**VIT_03s0038g03120 (Isopropylmalate dehydrogenase-like domain-containing protein) in Vitis vinifera**

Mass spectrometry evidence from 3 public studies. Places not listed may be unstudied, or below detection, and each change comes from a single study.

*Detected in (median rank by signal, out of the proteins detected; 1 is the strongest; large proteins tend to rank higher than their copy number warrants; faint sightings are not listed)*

leaf petiole (Vitis vinifera with Grapevine red blotch virus) [no. 530 of 4000 (1 study)]
leaf petiole [no. 670 of 3900 (1 study)]
young leaf [no. 540 of 2400 (1 study)]
young leaf (Vitis vinifera with Grapevine red blotch virus) [no. 610 of 2400 (1 study)]
leaf [no. 680 of 2900 (1 study)]
berry skin [no. 440 of 1000 (1 study)]
berry skin (Vitis vinifera with Vitis labrusca) [no. 410 of 820 (1 study)]
leaf (Vitis vinifera with Grapevine red blotch virus) [no. 790 of 3000 (1 study)]
berry skin (Vitis vinifera with Vitis berlandieri with Vitis riparia) [no. 550 of 1000 (1 study)]
berry mesocarp [no. 830 of 1400 (1 study)]

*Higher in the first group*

berry mesocarp of Niagara Rosada grapevine; post-veraison vs pre-veraison: 2.1x (n=3)